## Kr-h2 (Krueppel homolog 2) in Drosophila melanogaster

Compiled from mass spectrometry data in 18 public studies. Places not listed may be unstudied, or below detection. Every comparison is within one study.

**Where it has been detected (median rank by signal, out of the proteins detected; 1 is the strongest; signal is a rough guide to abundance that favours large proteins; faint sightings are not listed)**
• prepupa  no. 480 of 6900 (1 study)
• larva  no. 700 of 5100 (2 studies, 640 to 750)
• male accessory gland  no. 390 of 1500 (1 study)
• trachea  no. 310 of 700 (1 study)
• midgut  no. 550 of 1900 (2 studies, 450 to 640)
• S2R+ cells  no. 900 of 4200 (1 study)
• head  no. 1100 of 4600 (4 studies, 430 to 1700)
• whole body  no. 960 of 3100 (3 studies, 380 to 1800)
• testis  no. 1500 of 5700 (1 study)
• flight muscle  no. 1100 of 2200 (1 study)
• female reproductive tract  no. 980 of 1700 (1 study)

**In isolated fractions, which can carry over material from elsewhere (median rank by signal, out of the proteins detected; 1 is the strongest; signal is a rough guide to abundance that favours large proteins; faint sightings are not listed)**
• S2 cells, lipid droplets  no. 150 of 4100 (1 study)
• L2-4 cells, membranes  no. 610 of 3900 (1 study)

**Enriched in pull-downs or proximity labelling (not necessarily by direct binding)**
• NeutrAvidin pull-downs of biotinylated proteins from fat body of Drosophila melanogaster larvae 6 h after wing imaginal disc ablation | Golgi Mgat2-TurboID vs cytosolic V5-TurboID labeling | 2.5x (n=3)
• NeutrAvidin pull-downs of biotinylated proteins from fat body of Drosophila melanogaster larvae 0 h after wing imaginal disc ablation | Golgi Mgat2-TurboID vs cytosolic V5-TurboID labeling | 2.6x (n=3)
• NeutrAvidin pull-downs of biotinylated proteins from fat body of non-ablated Drosophila melanogaster larvae, sampled at the 6 h time point | Golgi Mgat2-TurboID vs lacZ without TurboID | 2.6x (n=3)

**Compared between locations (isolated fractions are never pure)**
• Drosophila melanogaster | jump muscle vs flight muscle | 2.7x higher (n=2)